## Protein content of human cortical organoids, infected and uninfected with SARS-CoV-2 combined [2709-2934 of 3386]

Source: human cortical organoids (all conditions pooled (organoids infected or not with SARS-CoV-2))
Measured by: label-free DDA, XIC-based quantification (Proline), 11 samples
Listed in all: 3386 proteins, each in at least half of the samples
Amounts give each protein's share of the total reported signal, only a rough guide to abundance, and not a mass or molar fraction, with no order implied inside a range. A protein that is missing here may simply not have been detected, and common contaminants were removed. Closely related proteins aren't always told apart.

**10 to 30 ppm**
Protein AAR2 homolog (AAR2); Lysophosphatidylserine lipase ABHD12 (ABHD12); Abl interactor 1 (ABI1); Medium-chain acyl-CoA ligase ACSF2, mitochondrial (ACSF2); Acetyl-coenzyme A synthetase 2-like, mitochondrial (ACSS1); Protein argonaute-2 (AGO2); Agrin (AGRN); Aldo-keto reductase family 1 member C2 (AKR1C2).
CD166 antigen (ALCAM); Dolichyl-phosphate beta-glucosyltransferase (ALG5); Dolichyl pyrophosphate Glc1Man9GlcNAc2 alpha-1,3-glucosyltransferase (ALG8); Anthrax toxin receptor 1 (ANTXR1); Armadillo repeat-containing X-linked protein 3 (ARMCX3); Isoaspartyl peptidase/L-asparaginase (ASRGL1); Autophagy protein 5 (ATG5); ATP synthase F(0) complex subunit k, mitochondrial (ATP5MK).
Transcriptional regulator ATRX (ATRX); Late secretory pathway protein AVL9 homolog (AVL9); BBSome complex member BBS2 (BBS2); 2-oxoisovalerate dehydrogenase subunit beta, mitochondrial (BCKDHB); D-beta-hydroxybutyrate dehydrogenase, mitochondrial (BDH1); Serine hydrolase BPHL (BPHL); Lys-63-specific deubiquitinase BRCC36 (BRCC3); Serine/threonine-protein kinase BRSK2 (BRSK2).
Mitotic checkpoint serine/threonine-protein kinase BUB1 beta (BUB1B); Cell adhesion molecule 3 (CADM3); Calcium/calmodulin-dependent protein kinase type II subunit beta (CAMK2B); Calpain-7 (CAPN7); Cytosolic arginine sensor for mTORC1 subunit 2 (CASTOR2); Cell division cycle protein 16 homolog (CDC16); Protein CDV3 homolog (CDV3); Centrosomal protein of 41 kDa (CEP41).
Ceramide synthase 4 (CERS4); Ceramide synthase 5 (CERS5); Complement factor I (CFI); Rab proteins geranylgeranyltransferase component A 1 (CHM); Methylosome subunit pICln (CLNS1A); Ubiquinone biosynthesis monooxygenase COQ6, mitochondrial (COQ6); Oxygen-dependent coproporphyrinogen-III oxidase, mitochondrial (CPOX); Di-N-acetylchitobiase (CTBS).
CTTNBP2 N-terminal-like protein (CTTNBP2NL); DDB1- and CUL4-associated factor 1 (DCAF1); Dynactin subunit 5 (DCTN5); DCN1-like protein 5 (DCUN1D5); Probable ATP-dependent RNA helicase DDX47 (DDX47); Diacylglycerol O-acyltransferase 1 (DGAT1); Deoxyguanosine kinase, mitochondrial (DGUOK); Deoxyhypusine synthase (DHPS).
Dehydrogenase/reductase SDR family member 4 (DHRS4); ATP-dependent RNA helicase DHX29 (DHX29); Dynein axonemal assembly factor 10 (DNAAF10); Diphthine methyl ester synthase (DPH5); Dipeptidyl peptidase 9 (DPP9); Dymeclin (DYM); Polycomb protein EED (EED); Eukaryotic translation initiation factor 3 subunit K (EIF3K).
ER membrane protein complex subunit 3 (EMC3); Endoplasmic reticulum membrane protein complex subunit 7 (EMC7); Cytosolic endo-beta-N-acetylglucosaminidase (ENGASE); Band 4.1-like protein 2 (EPB41L2); ELKS/Rab6-interacting/CAST family member 1 (ERC1); General transcription and DNA repair factor IIH helicase subunit XPD (ERCC2); ERI1 exoribonuclease 3 (ERI3); Persulfide dioxygenase ETHE1, mitochondrial (ETHE1).
Exosome complex component RRP4 (EXOSC2); Exosome complex component RRP40 (EXOSC3); Exosome complex component RRP41 (EXOSC4); Constitutive coactivator of PPAR-gamma-like protein 1 (FAM120A); Protein FAM91A1 (FAM91A1); Alpha-(1,6)-fucosyltransferase (FUT8); Polypeptide N-acetylgalactosaminyltransferase 11 (GALNT11); ADP-ribosylation factor-binding protein GGA1 (GGA1).
Glutathione S-transferase C-terminal domain-containing protein (GSTCD); General transcription factor 3C polypeptide 3 (GTF3C3); E3 ubiquitin-protein ligase HACE1 (HACE1); Probable E3 ubiquitin-protein ligase HECTD4 (HECTD4); Protein HGH1 homolog (HGH1); HLA class I histocompatibility antigen, C alpha chain (HLA-C); Porphobilinogen deaminase (HMBS); High mobility group protein 20A (HMG20A).
High mobility group protein HMGI-C (HMGA2); Huntingtin (HTT); Integrator complex subunit 11 (INTS11); Importin-8 (IPO8); Interferon regulatory factor 2-binding protein 1 (IRF2BP1); Immunoglobulin superfamily containing leucine-rich repeat protein 2 (ISLR2); T-cell immunomodulatory protein (ITFG1); Inward rectifier potassium channel 13 (KCNJ13).
Lysine-specific demethylase 3B (KDM3B); Uncharacterized protein KIAA2013 (KIAA2013); Neural cell adhesion molecule L1 (L1CAM); DNA ligase 1 (LIG1); Acyl-CoA:lysophosphatidylglycerol acyltransferase 1 (LPGAT1); Protein LSM14 homolog B (LSM14B); Cation-dependent mannose-6-phosphate receptor (M6PR); Protein mab-21-like 2 (MAB21L2).
ADP-ribose glycohydrolase MACROD1 (MACROD1); Mitotic spindle assembly checkpoint protein MAD1 (MAD1L1); Melanoma-associated antigen D1 (MAGED1); Dolichyl-diphosphooligosaccharide--protein glycosyltransferase subunit MAGT1 (MAGT1); m-AAA protease-interacting protein 1, mitochondrial (MAIP1); C-Jun-amino-terminal kinase-interacting protein 3 (MAPK8IP3); E3 ubiquitin-protein ligase MARCHF5 (MARCHF5); Membrane-bound glycerophospholipid O-acyltransferase 2 (MBOAT2).
Malonyl-CoA-acyl carrier protein transacylase, mitochondrial (MCAT); NADP-dependent malic enzyme, mitochondrial (ME3); [F-actin]-monooxygenase MICAL1 (MICAL1); Myeloid leukemia factor 2 (MLF2); Motile sperm domain-containing protein 2 (MOSPD2); Helicase MOV-10 (MOV10); DNA-3-methyladenine glycosylase (MPG); Large ribosomal subunit protein uL1m (MRPL1).
Large ribosomal subunit protein uL3m (MRPL3); Small ribosomal subunit protein mS31 (MRPS31); Cytochrome c oxidase subunit 1 (MT-CO1); Mitochondrial fission process protein 1 (MTFP1); Methylenetetrahydrofolate reductase (NADPH) (MTHFR); Myosin-binding protein C, cardiac-type (MYBPC3); N-alpha-acetyltransferase 10 (NAA10); Condensin complex subunit 1 (NCAPD2).
Protein NDRG4 (NDRG4); Neurofascin (NFASC); Nipped-B-like protein (NIPBL); Neuroligin-4, X-linked (NLGN4X); Nucleolar protein 11 (NOL11); GTPase NRas (NRAS); Neurotrimin (NTM); NEDD8 ultimate buster 1 (NUB1).
Acyl-coenzyme A diphosphatase NUDT19 (NUDT19); Nucleoporin p58/p45 (NUP58); Origin recognition complex subunit 2 (ORC2); Oxysterol-binding protein-related protein 2 (OSBPL2); Ubiquitin thioesterase otulin (OTULIN); Transmembrane prolyl 4-hydroxylase (P4HTM); Pannexin-1 (PANX1); Pre-B-cell leukemia transcription factor-interacting protein 1 (PBXIP1).
mRNA (2'-O-methyladenosine-N(6)-)-methyltransferase (PCIF1); Programmed cell death protein 2-like (PDCD2L); Programmed cell death protein 5 (PDCD5); cGMP-dependent 3',5'-cyclic phosphodiesterase (PDE2A); Protein pelota homolog (PELO); Phosphatase and actin regulator 4 (PHACTR4); GPI-anchor transamidase component PIGU (PIGU); Plasminogen receptor (KT) (PLGRKT).
Phospholipid phosphatase-related protein type 3 (PLPPR3); Neurabin-2 (PPP1R9B); Serine/threonine-protein phosphatase 2A catalytic subunit beta isoform (PPP2CB); Protein arginine N-methyltransferase 2 (PRMT2); Prostamide/prostaglandin F synthase (PRXL2B); Proteasome assembly chaperone 2 (PSMG2); Pseudouridylate synthase 7 homolog (PUS7); Peroxidasin homolog (PXDN).
PX domain-containing protein kinase-like protein (PXK); Pyrroline-5-carboxylate reductase 3 (PYCR3); Glycogen phosphorylase, liver form (PYGL); Ras-related protein Rab-39B (RAB39B); Geranylgeranyl transferase type-2 subunit beta (RABGGTB); Ral GTPase-activating protein subunit alpha-1 (RALGAPA1); Retinoblastoma-associated protein (RB1); RAB11-binding protein RELCH (RELCH).
Raftlin (RFTN1); Rho-associated protein kinase 2 (ROCK2); Large ribosomal subunit protein eL43 (RPL37A); Remodeling and spacing factor 1 (RSF1); Radial spoke head protein 9 homolog (RSPH9); Ras suppressor protein 1 (RSU1); RNA polymerase-associated protein RTF1 homolog (RTF1); Retrotransposon Gag-like protein 8C (RTL8C).
Secernin-2 (SCRN2); Succinate dehydrogenase cytochrome b560 subunit, mitochondrial (SDHC); Protein transport protein Sec24D (SEC24D); Selenoprotein H (SELENOH); Serine incorporator 1 (SERINC1); Neuroserpin (SERPINI1); Solute carrier family 22 member 23 (SLC22A23); Proton-coupled zinc antiporter SLC30A9, mitochondrial (SLC30A9).
Solute carrier family 35 member E1 (SLC35E1); Solute carrier family 35 member F6 (SLC35F6); Large neutral amino acids transporter small subunit 4 (SLC43A2); Choline transporter-like protein 1 (SLC44A1); High affinity cationic amino acid transporter 1 (SLC7A1); Mothers against decapentaplegic homolog 2 (SMAD2); Mothers against decapentaplegic homolog 4 (SMAD4); SWI/SNF-related matrix-associated actin-dependent regulator of chromatin subfamily A member 1 (SMARCA1).
Sphingomyelin phosphodiesterase 3 (SMPD3); C-Jun-amino-terminal kinase-interacting protein 4 (SPAG9); Mitochondria-eating protein (SPATA18); SLIT-ROBO Rho GTPase-activating protein 2 (SRGAP2); SRSF protein kinase 1 (SRPK1); SRSF protein kinase 2 (SRPK2); Serine/arginine-rich splicing factor 12 (SRSF12); Serine/threonine-protein kinase 38-like (STK38L).
Stathmin-2 (STMN2); Striatin (STRN); Inactive C-alpha-formylglycine-generating enzyme 2 (SUMF2); Serine/threonine-protein kinase TAO1 (TAOK1); Serine/threonine-protein kinase TBK1 (TBK1); T-box brain protein 1 (TBR1); TRPM8 channel-associated factor 1 (TCAF1); Threonine synthase-like 1 (THNSL1).
Fructose-2,6-bisphosphatase TIGAR (TIGAR); Serine/threonine-protein kinase tousled-like 2 (TLK2); Transmembrane protein 126A (TMEM126A); Transmembrane protein 209 (TMEM209); Transmembrane protein 214 (TMEM214); Transmembrane protein 41B (TMEM41B); Thiol S-methyltransferase TMT1A (TMT1A); TOM1-like protein 2 (TOM1L2).
EKC/KEOPS complex subunit TP53RK (TP53RK); Tropomyosin alpha-1 chain (TPM1); Thioredoxin reductase 2, mitochondrial (TXNRD2); Ubiquitin-associated domain-containing protein 1 (UBAC1); Ubiquitin-conjugating enzyme E2 E3 (UBE2E3); Putative ubiquitin-conjugating enzyme E2 N-like (UBE2NL); Protein unc-119 homolog A (UNC119); Cytochrome b-c1 complex subunit 7 (UQCRB).
U3 small nucleolar RNA-associated protein 15 homolog (UTP15); Vitamin K epoxide reductase complex subunit 1 (VKORC1); Vacuolar protein sorting-associated protein 11 homolog (VPS11); Vacuolar protein sorting-associated protein 37B (VPS37B); WW domain-binding protein 2 (WBP2); WD repeat-containing protein 47 (WDR47); Integrator complex assembly factor WDR73 (WDR73); WD repeat domain phosphoinositide-interacting protein 2 (WIPI2).
Protein Wnt-8b (WNT8B); Xaa-Pro aminopeptidase 3 (XPNPEP3).